# miaB, tRNA-2-methylthio-N(6)-dimethylallyladenosine synthase, Staphylococcus aureus [Q2FZ02]

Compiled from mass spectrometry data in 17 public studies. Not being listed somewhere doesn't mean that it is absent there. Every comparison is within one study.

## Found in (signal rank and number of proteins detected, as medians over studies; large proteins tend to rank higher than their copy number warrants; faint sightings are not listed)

- cultured cells | rank 660 of 1500 (14 studies, middle half 550 to 730)

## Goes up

- ciprofloxacin-sensitive Staphylococcus aureus (strain NCTC 8325 background); A549 cell infection environment vs TSB medium: 1.7× (n=3)
- ciprofloxacin-resistant Staphylococcus aureus (strain NCTC 8325 background) vs ciprofloxacin-sensitive Staphylococcus aureus (strain NCTC 8325 background); ciprofloxacin-resistant vs ciprofloxacin-sensitive strain, both in TSB medium: 1.6× (n=3)
- Staphylococcus aureus USA300 JE2 cultures in BHI broth; cefazolin (16 µg/mL) vs untreated: 2.7× (n=3)

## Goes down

- Staphylococcus aureus NCTC8325 cultures in Mueller-Hinton broth; stationary phase vs exponential phase: 9× (n=4)
- Staphylococcus aureus USA300 JE2 transposon mutants grown overnight in Todd Hewitt broth; Stk1 (pknB) disruption vs control sdrE disruption: 1.5× (n=4)
- S. aureus Newman cultured in TSB; crizotinib (0.5x MIC, 1 h) vs untreated: 1.7× (n=3)
- Staphylococcus aureus USA300 Lac (JE2) cells; 6 µM L15 (5 h) vs DMSO: 2.1× (n=4)
- cells of Staphylococcus aureus USA300 LAC grown in TSB; 6 h vs 3 h of growth: 1.5× (n=4)
- cells of Staphylococcus aureus USA300 LAC grown in TSB; 16 h vs 3 h of growth: 3.8× (n=4)
- Staphylococcus aureus JE2 (MRSA) cultures grown on agar; growth on bovine serum vs growth on BHI: 2.8× (n=5)
- Staphylococcus aureus JE2 (MRSA) cultures grown on agar; growth in milk vs growth on BHI: 1.8× (n=5)